# TurboID-YFP-REM1.2 proximity labelling versus non-transgenic Col-0 in Arabidopsis thaliana seedlings under 0.5 M sorbitol

Five-day-old Arabidopsis seedlings expressing the remorin REM1.2 fused to TurboID and YFP were given biotin together with 0.5 M sorbitol for 15 minutes. This hyperosmotic shock draws water out of cells so that the plasma membrane retracts from the cell wall except at attachment sites. Biotinylated proteins near the bait were captured on streptavidin beads and compared with those from identically treated non-transgenic Col-0 seedlings.

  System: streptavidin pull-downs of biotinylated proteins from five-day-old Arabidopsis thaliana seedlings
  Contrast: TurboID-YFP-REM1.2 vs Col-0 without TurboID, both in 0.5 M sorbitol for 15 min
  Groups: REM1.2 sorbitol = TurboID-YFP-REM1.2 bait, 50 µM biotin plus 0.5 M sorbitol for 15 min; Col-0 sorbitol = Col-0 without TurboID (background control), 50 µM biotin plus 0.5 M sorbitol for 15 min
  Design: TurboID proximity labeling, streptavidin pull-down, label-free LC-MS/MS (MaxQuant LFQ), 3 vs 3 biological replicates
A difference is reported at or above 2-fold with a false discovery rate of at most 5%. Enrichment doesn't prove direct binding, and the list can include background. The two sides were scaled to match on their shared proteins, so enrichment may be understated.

Of 2076 proteins tested, 65 were enriched.

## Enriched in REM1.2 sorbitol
gene_or_accession	name	fold	consistent_replicates	q
DBP	Remorin	1300×	3/3	0.008
HOP1	Hsp70-Hsp90 organizing protein 1	910×	3/3	0.008
At5g16730	WEB family protein At5g16730, chloroplastic	250×	3/3	0.02
PATL3	Patellin-3	70×	3/3	0.02
AT1G78880.1	Ubiquitin-specific protease family C19-related protein	56×	3/3	0.02
HERK1	Receptor-like protein kinase HERK 1	38×	3/3	0.05
At4g32285	Probable clathrin assembly protein At4g32285	36×	3/3	0.04
LRR-RLK	Probable leucine-rich repeat receptor-like serine/threonine-protein kinase At3g14840	24×	3/3	0.04
At2g25430	Putative clathrin assembly protein At2g25430	14×	3/3	0.02

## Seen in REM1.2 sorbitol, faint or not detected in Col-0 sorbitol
symbol	protein	replicates_detected
At3g61260	Uncharacterized protein At3g61260	3/3
PAL2	Phenylalanine ammonia-lyase 2	3/3
PAL1	Phenylalanine ammonia-lyase 1	3/3
RABA1E	Ras-related protein RABA1e	3/3
REM1.4	Remorin 1.4	3/3
At1g54820	Protein kinase superfamily protein	3/3
At5g18500	Probable receptor-like protein kinase At5g18500	3/3
OBAP2A	Oil body-associated protein 2A	3/3
MAP70.1/MAP70.2	Microtubule-associated protein 70-1	3/3
DDI1	Protein DNA-DAMAGE INDUCIBLE 1	3/3
LIP5	Protein HOMOLOG OF MAMMALIAN LYST-INTERACTING PROTEIN 5	3/3
COR47	Dehydrin COR47	3/3
HSP70-14	Heat shock 70 kDa protein 14	3/3
At4g33945	ARM repeat superfamily protein	3/3
At3g05900	neurofilament protein-related	3/3
At3g48940	Remorin family protein	3/3
SMT1	Cycloartenol-C-24-methyltransferase	3/3
PLP1	Patatin-like protein 1	3/3
CAD1	MACPF domain-containing protein CAD1	3/3
RD29A	Low-temperature-induced 78 kDa protein	3/3
AT5G03660	Family of unknown function (DUF662)	3/3
LEA29	Late embryogenesis abundant protein 29	3/3
At4g14200	Pentatricopeptide repeat (PPR) superfamily protein	3/3
At1g16860	Uncharacterized membrane protein At1g16860	3/3
VPS53	Vacuolar protein sorting-associated protein 53 A	3/3
AT3G23540	alpha/beta-Hydrolases superfamily protein	3/3
MSL4	Mechanosensitive ion channel protein 4	3/3
CIPK24	CBL-interacting serine/threonine-protein kinase 24	3/3
MSL6	Mechanosensitive ion channel protein 6	3/3
RTNLB5	Reticulon-like protein B5	3/3
At5g20200	nucleoporin-related	3/3
AT5G51180	alpha/beta-Hydrolases superfamily protein	3/3
SOT8	Cytosolic sulfotransferase 8	3/3
WLIM2B	LIM domain-containing protein WLIM2b	3/3
SOK3	Protein SOSEKI 3	3/3
At3g60660	SKA complex subunit 1 homolog	3/3
FPP6	Filament-like plant protein 6	3/3
AT4G22690	cytochrome P450, family 706, subfamily A, polypeptide 2	3/3
RIN4	RPM1-interacting protein 4	3/3
PBL16	Probable serine/threonine-protein kinase PBL16	3/3
NPSN13	Novel plant SNARE 13	3/3
PCAP1	Plasma membrane-associated cation-binding protein 1	3/3
At2g30930	unknown protein	3/3
MEBL	Membrane protein of ER body-like protein	3/3
AT1G73180	Eukaryotic translation initiation factor eIF2A family protein	3/3
KEG	E3 ubiquitin-protein ligase KEG	3/3
At1g10140	At1g10140	3/3
At5g09960	FUNCTIONS IN: molecular_function unknown	3/3
PNSL4	Photosynthetic NDH subunit of lumenal location 4, chloroplastic	3/3
At5g53330	Ubiquitin-associated/translation elongation factor EF1B protein	3/3
ERD10	Dehydrin ERD10	3/3
PAL4	Phenylalanine ammonia-lyase 4	3/3
LEA7	Late embryogenesis abundant protein 7	3/3
PEX11B	Peroxisomal membrane protein 11B	3/3
M3KE1	MAP3K epsilon protein kinase 1	3/3
At1g11300	G-type lectin S-receptor-like serine/threonine-protein kinase At1g11300	3/3

Other remorins (REM1.3, listed as Remorin, and REM1.4) are strongly enriched, consistent with remorins clustering together in nanodomains, along with patellin-3, clathrin assembly proteins, receptor-like kinases such as HERK1, and the SOS2 kinase CIPK24. The dehydrin COR47 also appears among the hits. Because the comparison is with non-transgenic seedlings, some enriched proteins may be general plasma-membrane neighbours rather than REM1.2-specific partners.